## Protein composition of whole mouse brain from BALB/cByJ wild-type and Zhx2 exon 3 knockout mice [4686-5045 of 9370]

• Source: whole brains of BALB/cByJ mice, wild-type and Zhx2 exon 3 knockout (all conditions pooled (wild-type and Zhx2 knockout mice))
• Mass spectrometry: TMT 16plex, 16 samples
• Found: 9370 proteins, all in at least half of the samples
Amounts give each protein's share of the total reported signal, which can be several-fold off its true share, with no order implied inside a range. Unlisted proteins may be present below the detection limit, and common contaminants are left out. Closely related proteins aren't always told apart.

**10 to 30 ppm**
Abhd4; Abi3; Acad10; Acsm4; Acvr1; Acy3; Afg2a; Afg3l1; Agbl4; Ago3; Ahdc1; Ahsa2.
Akap13; Akap8; Akr1b7; Alg5; Ankrd27; Ankrd34b; Ano8; Ap4b1; Apba2; Apbb1ip; Appbp2; Arhgap33.
Arhgap6; Arhgef10l; Arhgef40; Arih2; Arsa; Atf2; Atg14; Atp2a1; Atp6ap2; Atp6v1g1; Atrnl1; Atxn1.
Bag1; Bag2; Baiap2l1; Bbox1; Bbs1; Bbs5; Bccip; Birc2; Bloc1s1; Bola1; Borcs6; Btf3.
Ca1; Ca3; Cacnb2; Cacng2; Cacng8; Camlg; Carhsp1; Ccsap; Cd2bp2; Cdh12; Cdh6; Cdipt.
Cdk18; Cdkn2aip; Celf6; Cfap298; Chat; Ciao1; Cnn2; Cnot11; Cntnap5a; Colec12; Cox19; Cpne8.
Cpq; Crabp2; Crlf3; Cry2; Cuedc2; Custos; Dab2; Dbr1; Dcakd; Dcp1a; Dcxr; Ddhd1.
Dhps; Dhx32; Dkk3; Dnajc28; Dnajc9; Dph2; Dpy30; Dscam; Dusp15; Dvl1; Ece1; Ecel1.
Eef1akmt1; Eeig2; Efnb2; Ei24; Eif1/Eif1b; Eif2d; Emc3; Emc8; Enpp1; Entpd2; Epha7; Esf1.
Exosc10; Fadd; Fam107b; Fam135a; Fam50a; Fars2; Fau; Fbln5; Fbxo10; Fbxo44; Fbxw5; Fchsd2.
Fgfr3; Fig4; Fmo2; Frmd5; Fut9; Gab2; Gabra2; Gabrb2; Gar1; Garem1; Gbp6; Gca.
Gfra2; Gga2; Glrb; Gmeb2; Gna12; Golga7; Golt1b; Gprc5b; Grb14; Gtf2f1; Gusb; Hacl1.
Hapln3; Hcls1; Hdac1; Hebp2; Heph; Hmg20a; Hp; Ids; Igsf3; Inpp5k; Ints3; Ints4.
Ipo13; Irak1; Irgm1; Isg15; Jam2; Kank3; Kank4; Kbtbd3; Kcna6; Kcnh1; Kcnt1; Kctd3.
Keap1; Khdc4; Kiaa0319l; Lamp5; Las1l; Ldah; Letmd1; Lifr; Lin7b; Lingo2; Lonp2; Lpcat1.
Lpin1; Lrrtm4; Lsm11; Lsm14b; Map3k12; Map3k9; Mapk8ip2; Mcur1; Mdga1; Mkln1; Mpp7; Mre11.
Mrpl16; Mrpl2; Mrpl22; Mrpl50; Mrto4; Msrb2; Mtmr10; Mttp; Myo9b; Myrip; N4bp1; Naa50.
Napepld; Nelfa; Nelfb; Neurl4; Nhsl3; Nmnat1; Nos1ap; Nptx2; Nrn1; Nsd1; Nsdhl; Nubpl.
Nudcd1; Nudt16l1; Nup188; Oxa1l; Pabpn1; Pacsin3; Pak6; Palmd; Paxbp1; Pcnp; Pcnt; Pcsk1.
Pde1c; Pde8a; Pelo; Pgam2; Pgm5; Phactr4; Phaf1; Phf6; Phka2; Pianp; Pid1; Pin4.
Pip4p2; Pir; Pkp2; Plcd4; Plekhb1; Plxdc1; Pnck; Pogz; Pold1; Pon2; Ppp1r11; Ppp2r2c.
Prpf38b; Pts; Pum2; R3hdm2; Rab30; Rab5a; Rab9a; Rai1; Rasgrp1; Rcan1; Rcor3; Rexo4.
Rgs3; Rigi; Rims3; Rnf181; Rnf220; Rpa2; Rps6ka4; Rrm1; Rttn; Samd8; Satb2; Sdsl.
Sephs2; Serpinb8; Sez6l; Sez6l2; Sf3b6; Sh3bgrl3; Shisa9; Sidt1; Slc12a4; Slc23a2; Slc25a16; Slc25a19.
Slc25a42; Slc29a2; Slc30a3; Slc4a7; Smad4; Smarcc1; Smarcd3; Smdt1; Smg5; Smg7; Smpd2; Sorcs1.
Sowahc; Spats2; Ssbp1; Stat2; Sult1d1; Sumo1; Surf4; Synj2; Taf9; Tasor; Tatdn1; Tbc1d9.
Terf2ip; Tgs1; Timm29; Timm9; Tle5; Tlk2; Tmed8; Tmem132d; Tmem19; Tph2; Trim33; Tstd3.
Ttc19; Ttc33; Tub; Txlng; Txnl4a; Txnrd3; Uaca; Ubap2; Ube2f/Ube2fb; Uevld; Ugdh; Ulk2.
Unc119; Usf2; Usp22; Usp45; Vwf; Wac; Wdr24; Wdr35; Wdr54; Wdr59; Whrn; Wtap.
Xab2; Xpnpep3; Xpo4; Xpr1; Xrcc6; Yars2; Zbtb8os; Zc3h13; Zc3h4; Zmym2; Zmym3; Zmym4.